**Col8a1 (Collagen alpha-1(VIII) chain) in Mus musculus**

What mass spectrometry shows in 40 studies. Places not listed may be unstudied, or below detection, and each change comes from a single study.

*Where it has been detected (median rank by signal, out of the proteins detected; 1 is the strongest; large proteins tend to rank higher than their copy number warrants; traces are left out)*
podocytes  rank 440 of 7400 (1 study)
hepatoma cells  rank 570 of 8600 (1 study)
cornea (Mus musculus with Homo sapiens)  rank 260 of 830 (1 study)
cornea  rank 270 of 880 (1 study)
lung fibroblasts  rank 1300 of 7100 (1 study)
GT1-7 cells  rank 1100 of 4200 (1 study)
ear dermis  rank 820 of 2000 (1 study)
pericytes  rank 1800 of 5000 (1 study)
tendon  rank 1300 of 2300 (1 study)
embryonic fibroblasts  rank 2400 of 6700 (9 studies, middle half 2300 to 3000)
calvarial osteoblasts  rank 2100 of 4800 (1 study)
C2C12 myotubes  rank 2900 of 5400 (2 studies, 2600 to 3200)
Hepa 1-6 cells  rank 3500 of 7800 (1 study)
NIH-3T3 cells  rank 3400 of 5700 (3 studies, 3100 to 4200)

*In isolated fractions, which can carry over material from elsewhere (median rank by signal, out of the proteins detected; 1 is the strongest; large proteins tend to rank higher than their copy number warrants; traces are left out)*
brain endothelial cells, culture medium  rank 240 of 2000 (1 study)
dermal microvascular endothelial cells, extracellular vesicles  rank 530 of 3300 (1 study)
9091 pancreatic cancer cells, culture medium  rank 720 of 2700 (1 study)
small intestinal epithelial cells, membranes  rank 1100 of 6400 (1 study)

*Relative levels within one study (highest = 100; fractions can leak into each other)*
liver 100, stomach 5, large intestine 4
fractions of 4T1 cells: motile vesicles 100, 2800 g pellet 59, small extracellular vesicles 27, large extracellular vesicles 23, down to blebbisomes 17

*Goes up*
trametinib plus nintedanib (7 days) vs untreated, in secreted proteins in concentrated culture supernatant of mouse 9091 pancreatic cancer cells: 3.2x (n=3)
Compound 27 Elovl1 inhibitor (5 days) vs vehicle, in cytoplasmic fraction of bone marrow cells from INR leukemic mice co-cultured with bone marrow endothelial cells: 1.9x (n=3)
CYLD-deficient vs wild-type, day 3 of reprogramming, in mouse embryonic fibroblasts and early iPSC colonies during reprogramming with Yamanaka factors: 2.9x (n=3)
CYLD-deficient vs wild-type, day 4 of reprogramming, in mouse embryonic fibroblasts and early iPSC colonies during reprogramming with Yamanaka factors: 1.8x (n=3)

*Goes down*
5 uM corticosterone (24 h) vs medium control, in mouse brain endothelial bEnd.3 cells: 3.4x (n=5)
DSS colitis day 10 vs healthy, in decellularized extracellular matrix of colon from mice: 2x (n=5)
DSS colitis day 80 vs healthy, in decellularized extracellular matrix of colon from mice: 4.5x (n=5)
day 3 vs day 0 of reprogramming, wild-type, in mouse embryonic fibroblasts and early iPSC colonies during reprogramming with Yamanaka factors: 2.7x (n=3)
day 3 vs day 0 of reprogramming, CYLD-deficient, in mouse embryonic fibroblasts and early iPSC colonies during reprogramming with Yamanaka factors: 1.7x (n=3)
200 nM halofuginone (5 h) vs untreated, in eIF2α A/A cells, in mouse embryonic fibroblasts with non-phosphorylatable eIF2α (S51A, A/A): 1.3x (n=2)
low arginine vs normal arginine medium, both with DMSO, in mouse MBEC4 brain microvascular endothelial cells: 1.6x (n=3)

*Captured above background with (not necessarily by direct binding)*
doxycycline-induced V2 complementation vs no doxycycline, in BiCAP GFP-trap pull-downs of FAM134B1-Venus fragment complexes from C2C12 myotubes: 3.2x (n=4)
FAM134B1/FAM134B2 complex pull-down vs uninduced control, in BiCAP GFP-trap pull-downs of FAM134B1-Venus fragment complexes from C2C12 myotubes: 2.8x (n=4)
microcystin-LR beads vs empty beads, double knockout cells, in microcystin-LR bead pull-downs from mouse embryonic fibroblasts: 2.4x (n=3)
TurboID pull-down vs general negative control, in TurboID streptavidin pull-downs from mouse embryonic fibroblast cells: 2.8x (n=5)
BirA*-PDLIM5 proximity labelling vs BirA* control, in streptavidin pull-downs of biotinylated proteins from mouse im-PSC-C2 pancreatic fibroblasts: quantified only in PDLIM5 bait (n=3)

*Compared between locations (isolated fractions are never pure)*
MoVes vs small EVs, in extracellular vesicles from mouse 4T1 breast cancer cells: 4.2x higher (n=3)
MoVes vs large EVs, in extracellular vesicles from mouse 4T1 breast cancer cells: 3.8x higher (n=3)
lung vs liver, in Mus musculus membranes: quantified only in Liver untreated (n=3)